Prolinebetaine

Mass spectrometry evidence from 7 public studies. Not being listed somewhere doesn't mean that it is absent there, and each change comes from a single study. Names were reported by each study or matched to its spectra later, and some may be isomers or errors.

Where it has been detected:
- blood plasma (Homo sapiens)	2 studies
- blood serum (Bos taurus)	1 study
- blood serum (Homo sapiens)	1 study
- tear fluid (Homo sapiens)	1 study
- feces (Homo sapiens)	1 study
- blood serum (Mus musculus)	1 study

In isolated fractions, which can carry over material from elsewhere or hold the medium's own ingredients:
- HEC-1-A cells, culture medium (Streptococcus pyogenes with Homo sapiens)	1 study